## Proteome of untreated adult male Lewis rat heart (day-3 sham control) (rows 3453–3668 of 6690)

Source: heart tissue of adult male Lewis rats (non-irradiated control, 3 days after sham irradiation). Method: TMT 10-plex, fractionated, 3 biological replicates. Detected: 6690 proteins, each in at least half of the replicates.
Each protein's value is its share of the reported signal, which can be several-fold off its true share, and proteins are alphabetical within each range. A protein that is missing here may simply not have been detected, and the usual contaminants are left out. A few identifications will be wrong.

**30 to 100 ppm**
Acap2 (Arf-GAP with coiled-coil, ANK repeat and PH domain-containing protein 2); Apol7al1 (Apolipoprotein L 7a like 1); Aqr (RNA helicase aquarius); Arl1 (ADP-ribosylation factor-like protein 1); atp6 (ATP synthase subunit a); Becn1 (Beclin-1); Btnl9 (Butyrophilin-like 9); Card19 (Caspase recruitment domain family, member 19); Cdipt (CDP-diacylglycerol--inositol 3-phosphatidyltransferase); Cirbp (Cold inducible RNA binding protein); Clec16a (C-type lectin domain-containing 16A); Cnst (Consortin, connexin sorting protein); Coa6 (Cytochrome c oxidase assembly factor 6 homolog); Col5a3 (Alpha 4 type V collagen); Colec12 (Collectin-12); Copz1 (Coatomer protein complex, subunit zeta 1); Cox19 (COX19 cytochrome c oxidase assembly factor); Cpeb4 (Cytoplasmic polyadenylation element-binding protein 4); Cstf1 (Cleavage stimulation factor subunit 1).
Ctr9 (CTR9 homolog, Paf1/RNA polymerase II complex component); Ctsc (Dipeptidyl peptidase 1); Dcaf6 (DDB1 and CUL4-associated factor 6); Dcun1d1 (DCN1-like protein); Ddx42 (DEAD (Asp-Glu-Ala-Asp) box polypeptide 42 (Predicted)); Dhtkd1 (2-oxoadipate dehydrogenase complex component E1); Dhx16 (DEAD/H (Asp-Glu-Ala-Asp/His) box polypeptide 16); Dtx3l (Deltex E3 ubiquitin ligase 3L); Echdc1 (Ethylmalonyl-CoA decarboxylase); Eif2b2 (Translation initiation factor eIF-2B subunit beta); Eln (Elastin); Emcn (Endomucin); Fam126a (Family with sequence similarity 126, member A); Fam185a (RGD1562135 protein); Fau (Small ribosomal subunit protein eS30); Frg1 (FSHD region gene 1); Gdpd1 (Lysophospholipase D GDPD1); Gimap1 (GIMAP1); Glipr2 (GLI pathogenesis-related 2).
Gna12 (Guanine nucleotide binding protein alpha 12); Gnl3 (Guanine nucleotide-binding protein-like 3); Gstm5 (Glutathione S-transferase Mu 5); Gtf3c1 (General transcription factor 3C polypeptide 1); Gtpbp6 (GTP-binding protein 6 (putative)); Hacl1 (2-hydroxyacyl-CoA lyase 1); Hsd17b11 (Estradiol 17-beta-dehydrogenase 11); ICAD-S (Caspase-activated deoxyribonuclease inhibitor short form); Ikbip (Inhibitor of nuclear factor kappa-B kinase-interacting protein); Ikbkb (Inhibitor of kappaB kinase beta, isoform CRA_b); Irgm (Immunity-related GTPase family M protein); Itm2b (Integral membrane protein 2B); Kdm2a (F-box and leucine-rich repeat protein 11 (Predicted)); Kif1bp (KIF1-binding protein); Kif3b (Kinesin-like protein); Lamtor1 (Ragulator complex protein LAMTOR1); LOC100910130 (Protein FAM50A-like); LOC103692531 (RCG62056, isoform CRA_a); LOC681355 (Similar to potassium channel tetramerisation domain-containing 12b).
LOC690000 (Similar to CG3740-PA); Lrrc20 (Leucine-rich repeat-containing 20); Lsmem2 (Leucine-rich single-pass membrane protein 2); Lyrm2 (LYR motif-containing protein 2); Mgrn1 (E3 ubiquitin-protein ligase MGRN1); Mib1 (Mindbomb E3 ubiquitin protein ligase 1); Mrpl51 (Mitochondrial ribosomal protein L51); Mrps11 (Mitochondrial ribosomal protein S11); Mrps33 (Mitochondrial ribosomal protein S33); Mterf4 (Transcription termination factor 4, mitochondrial); Mtpap (Mitochondrial poly(A) polymerase); Nova2 (NOVA alternative-splicing regulator 2); Nudcd3 (Nudcd3 protein); Nudt16 (Nudt16 protein); Nup50 (Nuclear pore complex protein Nup50); Osbpl11 (Oxysterol-binding protein); Pdcd11 (Programmed cell death 11); Pfdn5 (Prefoldin 5 (Predicted), isoform CRA_a); Ppp1r18 (Protein phosphatase 1, regulatory subunit 18).
Ppp2ca (Serine/threonine-protein phosphatase 2A catalytic subunit alpha isoform); Pros1 (Protein S (Alpha), isoform CRA_b); Ptp4a2 (Protein tyrosine phosphatase type IVA 2); Pym1 (PYM homolog 1, exon junction complex-associated factor); Ralgapb (Ral GTPase-activating protein subunit beta); Rarres2 (Retinoic acid receptor responder (Tazarotene induced) 2); Rasa3 (Ras GTPase-activating protein 3); Rela (Transcription factor p65); Rmnd1 (Required for meiotic nuclear division 1 homolog); Rps29 (Small ribosomal subunit protein uS14); RyR (Cardiac-type ryaodine receptor); Sesn1 (Sestrin 1); Sgsm2 (RUN and TBC1 domain containing 1 (Predicted)); Slc4a1ap (Solute carrier family 4 member 1 adaptor protein); Smap1 (Small ArfGAP 1); Snw1 (SNW domain-containing 1); Srp9 (Signal recognition particle 9 kDa protein); Strn4 (Striatin 4); Syt1 (Synaptotagmin-1).
Tacc1 (Transforming, acidic coiled-coil-containing protein 1); Tatdn3 (TatD DNase domain containing 3); Tfg (TRK-fused gene protein); Thbs4 (Thrombospondin-4); Tmed5 (Transmembrane emp24 domain-containing protein 5); Tmem160 (Transmembrane protein 160); Tmem214 (Transmembrane protein 214); Tmx1 (Thioredoxin domain containing 1); Tpd52 (Tumor protein D52); Tpp1 (Tripeptidyl-peptidase 1); Trappc4 (RCG58353, isoform CRA_e); Tsnax (Translin-associated protein X); Ttc39c (Tetratricopeptide repeat protein 39C); Ubxn8 (UBX domain containing 6 (Predicted), isoform CRA_a); Uqcr11 (Cytochrome b-c1 complex subunit 10); Usp13 (Ubiquitin carboxyl-terminal hydrolase); Wdr44 (WD repeat-containing protein 44); Wdr7 (WD repeat-containing protein 7); Xrcc1 (DNA repair protein XRCC1).

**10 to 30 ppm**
Agfg2 (ArfGAP with FG repeats 2); Agpat4 (1-acyl-sn-glycerol-3-phosphate acyltransferase delta); Alg11 (ALG11, alpha-1,2-mannosyltransferase); Alkbh3 (Alpha-ketoglutarate-dependent dioxygenase alkB homolog 3); Antxr2 (Anthrax toxin receptor 2); Apcs (Pentaxin); Arf4 (ADP-ribosylation factor 4); Arfgap3 (ADP-ribosylation factor GTPase-activating protein 3); B3glct (Beta 3-glucosyltransferase); Bst2 (Bone marrow stromal antigen 2); C1s (Complement C1s subcomponent); Camk1 (Calcium/calmodulin-dependent protein kinase type 1); Casp7 (Caspase 7, isoform CRA_c); Clic2 (Chloride intracellular channel protein 2); Cog1 (Cog1 protein); Cog3 (Component of oligomeric golgi complex 3); Cpped1 (Serine/threonine-protein phosphatase CPPED1); Csnk2a2 (Casein kinase 2 alpha 2); Cstf2 (Cleavage stimulation factor subunit 2); Daglb (Sn1-specific diacylglycerol lipase beta).
Ddhd2 (DDHD domain-containing 2); Ddx27 (DEAD-box helicase 27); Degs1 (Sphingolipid delta(4)-desaturase DES1); Dera (Deoxyribose-phosphate aldolase); Dusp23 (Dual-specificity phosphatase 23); Ears2 (Glutamyl-tRNA synthetase 2, mitochondrial); Eif2b3 (Translation initiation factor eIF2B subunit gamma); Erbin (Erbb2-interacting protein); Erlin1 (ER lipid raft-associated 1); Fgf1 (Fibroblast growth factor 1); Fhod1 (Formin homology 2 domain-containing 1); Galns (N-acetylgalactosamine-6-sulfatase); Gmppa (Mannose-1-phosphate guanyltransferase alpha); Gnl1 (Guanine nucleotide-binding protein-like 1); H2afy2 (Core histone macro-H2A); Herc1 (HECT and RLD domain-containing E3 ubiquitin protein ligase family member 1); Hist2h2ab (Histone H2A); Hs1bp3 (HCLS1-binding protein 3); Inpp4b (Type II inositol 3,4-bisphosphate 4-phosphatase); Lrsam1 (Leucine-rich repeat and sterile alpha motif-containing 1).
Lyrm1 (LYR motif-containing protein 1); M0R7E6 (Uncharacterized protein); Mib2 (E3 ubiquitin-protein ligase MIB2); Mob1b (MOB kinase activator 1B); Mrpl14 (Large ribosomal subunit protein uL14m); Mrpl30 (Large ribosomal subunit protein uL30m); Mtg1 (Mitochondrial GTPase 1); Mtrf1l (Peptide chain release factor 1-like, mitochondrial); Ncbp2 (Nuclear cap-binding protein subunit 2); Nf1 (Neurofibromin); Nme1 (Nucleoside diphosphate kinase A); Nt5c3b (7-methylguanosine phosphate-specific 5'-nucleotidase); Ntpcr (Nucleoside-triphosphatase, cancer-related); Nutf2 (Nuclear transport factor 2); Parp12 (Poly (ADP-ribose) polymerase family, member 12); Pde12 (2',5'-phosphodiesterase 12); Pdgfrb (Platelet-derived growth factor receptor beta); Phf2 (PHD finger protein 2); Pogz (Pogo transposable element with ZNF domain (Predicted), isoform CRA_a); Polrmt (DNA-directed RNA polymerase).
Ppp1r3d (Protein phosphatase 1 regulatory subunit); Ptges3l (Prostaglandin E synthase 3-like); Rab8b (Ras-related protein Rab-8B); Rabgap1l (RAB GTPase-activating protein 1-like); Rabl3 (RAB, member of RAS oncogene family-like 3); Rasgrp3 (RAS guanyl-releasing protein 3); Rbm10 (RNA binding motif protein 10, isoform CRA_a); Rbm26 (RNA-binding motif protein 26); Relch (Similar to RIKEN cDNA 2310035C23); RGD1306717 (RNA cytidine acetyltransferase); Rgl2 (RAB2, member RAS oncogene family-like); Rpa1 (Replication protein A subunit); Sbf1 (SET-binding factor 1); Serpina10 (Protein Z-dependent protease inhibitor); Smarcd3 (RCG24403, isoform CRA_a); Srpk3 (SRSF protein kinase 3); Srsf11 (Similar to splicing factor p54, isoform CRA_b); Ssr1 (Translocon-associated protein subunit alpha); Stk3 (Serine/threonine kinase 3 (STE20 homolog, yeast)); Stxbp5 (Syntaxin-binding protein 5).
Syap1 (Synapse associated protein 1, isoform CRA_a); Tab1 (TGF-beta activated kinase 1/MAP3K7 binding protein 1); Tcn2 (Transcobalamin 2, isoform CRA_a); Thoc1 (THO complex subunit 1); Thoc7 (Similar to RIKEN cDNA 1500006O09 (Predicted), isoform CRA_b); Thtpa (Thiamine-triphosphatase); Timm10b (Mitochondrial import inner membrane translocase subunit Tim10 B); Timm17a (Mitochondrial import inner membrane translocase subunit Tim17-A); Timmdc1 (Complex I assembly factor TIMMDC1, mitochondrial); Tmem41b (Transmembrane protein 41B); Tnpo3 (Transportin 3); Trappc2l (Trafficking protein particle complex subunit 2-like protein); Trim3 (Tripartite motif protein 3, isoform CRA_a); Trim47 (Similar to Tripartite motif protein 47); Ttc39b (Tetratricopeptide repeat protein 39B); Uchl1 (Ubiquitin carboxyl-terminal hydrolase isozyme L1); Usp39 (Ubiquitin specific protease 39 (Predicted), isoform CRA_b); Vamp7 (Vesicle-associated membrane protein 7); Wdr18 (RCG29171, isoform CRA_a); Wdsub1 (WD repeat, SAM and U-box domain-containing protein 1).
Yif1a (Yip1 interacting factor homolog (S. cerevisiae)); Zbtb20 (Zinc finger and BTB domain containing 20 (Predicted), isoform CRA_b).